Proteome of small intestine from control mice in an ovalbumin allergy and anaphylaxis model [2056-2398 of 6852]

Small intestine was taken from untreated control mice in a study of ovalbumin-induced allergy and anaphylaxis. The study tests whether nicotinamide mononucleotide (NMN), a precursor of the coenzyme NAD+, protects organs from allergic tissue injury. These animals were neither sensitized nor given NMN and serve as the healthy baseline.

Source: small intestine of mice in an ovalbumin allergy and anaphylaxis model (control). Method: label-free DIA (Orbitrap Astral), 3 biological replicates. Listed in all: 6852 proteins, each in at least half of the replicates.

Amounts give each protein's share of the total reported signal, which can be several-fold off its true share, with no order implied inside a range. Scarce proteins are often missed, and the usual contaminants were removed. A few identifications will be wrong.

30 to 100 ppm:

- Aak1
- Abcg2
- Abhd12
- Abhd6
- Acad8
- Acbd3
- Acin1
- Acox3
- Acss1
- Ado
- Adprh
- Afg3l1
- Agpat1
- Agpat2
- Aldh1a2
- Aldh1a3
- Alox15
- Amdhd2
- Ammecr1
- Ap3b1
- Ap3d1
- Appl1
- Arhgap17
- Arhgef16
- Armc10
- Arpc5l
- Aspa
- Atg2b
- Atp2b4
- Atp5f1e
- Atp6v0d1
- Atp6v1d
- Atp6v1h
- Auh
- Azgp1
- Baiap2l1
- Bin1
- Bpgm
- C1galt1
- Ca4
- Cacna1s
- Cap2
- Carhsp1
- Cavin3
- Ccl6
- Cd2ap
- Cd44
- Cdk11b
- Cdk5rap3
- Cela2a
- Chd4
- Chkb
- Chmp1a
- Chmp2a
- Chordc1
- Chp2
- Ciapin1
- Clpp
- Clybl
- Cnot1
- Coasy
- Cops2
- Cops7a
- Cops8
- Coq9
- Cox20
- Cp
- Cpne1
- Crat
- Crip2
- Cstf2
- Cstf3
- Ctss
- Cubn
- Cyp2s1
- Ddx3y
- Decr2
- Defa23
- Dek
- Dennd4c
- Dgka
- Dhcr7
- Dhfr
- Dhx29
- Dlgap2
- Dmpk
- Dpm1
- Dut
- Ecpas
- Edem3
- Eif1ax
- Eif5b
- Elovl1
- Emc10
- Eml2
- Endog
- Engase
- Entpd5
- Eps15l1
- Esyt2
- Exosc5
- Exosc7
- F2
- Faf1
- Fam234a
- Fam3c
- Fbln1
- Fcgrt
- Fen1
- Flii
- Flot2
- Fmnl2
- Fndc3a
- Galk2
- Gbf1
- Gbp1
- Gbp2
- Gcat
- Gclc
- Gcn1
- Gcsh
- Ggt1
- Ghitm
- Gimap4
- Gmfb
- Gnas
- Golph3
- Heatr6
- Hectd3
- Hibch
- Hivep2
- Hras
- Hspb6
- Htatip2
- Htt
- Ido1
- Ifi203
- Ifit1
- Iigp1
- Irf2bpl
- Irf6
- Irgm1
- Ist1
- Itgav
- Itih1
- Iws1
- Jam2
- Kiaa0319l
- Klc4
- Kpna1
- Kpna3
- Ktn1
- L1cam
- Lamtor3
- Larp4
- Lars2
- Lclat1
- Lima1
- Lipe
- Llgl2
- Lpgat1
- Lsm12
- Ly75
- Lyn
- Map1lc3b
- Mapre2
- Mccc1
- Mcm2
- Mcm4
- Med24
- Mep1a
- Mgll
- Micos13
- Misp
- Mob1a
- Mrpl18
- Mrpl4
- Mrpl47
- Mrpl58
- Mrps30
- Mrps35
- Mrps9
- Msh2
- Mta2
- Mtch1
- Mtdh
- Mtm1
- Mtnd1
- Mtnd5
- Myadm
- Myh6
- Myo5b
- Myo7a
- Naa50
- Nagk
- Napg
- Ncald
- Ncapd2
- Ndrg3
- Nectin2
- Nid2
- Nop56
- Npepl1
- Nt5dc3
- Nt5e
- Nudcd1
- Nudt16
- Nup214
- Nup93
- Oasl2
- Ociad1
- Ogn
- Opa1
- Oxsr1
- Pabpn1
- Pacs1
- Paip1
- Pak2
- Pawr
- Pcbd2
- Pcmt1
- Pdcd4
- Pea15
- Pfdn1
- Pigs
- Pitrm1
- Pld1
- Plod3
- Plp2
- Plpp3
- Plxnb2
- Pnliprp2
- Pnpt1
- Polr2c
- Ppcs
- Ppip5k2
- Ppme1
- Ppp1r14d
- Ppp3cb
- Prkacb
- Prpf38b
- Prss2
- Psat1
- Psmd5
- Psmd9
- Psme3
- Ptdss2
- Ptpn11
- Pycr2
- Pygm
- Rab22a
- Rab25
- Rab3d
- Rab4b
- Rnmt
- Rp2
- Rpa3
- Rprd1b
- Sae1
- Sbds
- Scfd1
- Scgn
- Scly
- Sdhd
- Sec62
- Sel1l
- Selenot
- Sema4a
- Sepsecs
- Serinc3
- Serpina1d
- Sf3a3
- Sigmar1
- Skic8
- Slc1a5
- Slc25a12
- Slc25a22
- Slc25a45
- Slc26a6
- Slc27a2
- Slc2a2
- Slc2a5
- Slc44a1
- Slc4a4
- Slk
- Smad4
- Smarca5
- Smc3
- Smc4
- Smg1
- Snrnp40
- Snrpf
- Spryd4
- Srp54
- Srsf5
- Srsf6
- St14
- Stat3
- Stat6
- Stk39
- Stoml2
- Strbp
- Stub1
- Stxbp3
- Sumo1
- Sumo2
- Suox
- Synpo2
- Syt1
- Tbc1d8b
- Tbcb
- Tbrg4
- Tcn2
- Tep1
- Tfip11
- Thrap3
- Tln2
- Tmbim6
- Tmed5
- Tmem160
- Tmem97
- Tmx2
- Tmx3
- Tollip
- Tpr
- Tsfm
- Tst
- Ttc39c
- Twf2
- Txndc11
- Txnrd2
- U2surp
- Uba2
- Uba7
- Umps
- Urod
- Usp15
- Vps25
- Vrk1
- Wapl
- Wdr48
- Wdr77
- Zbtb8os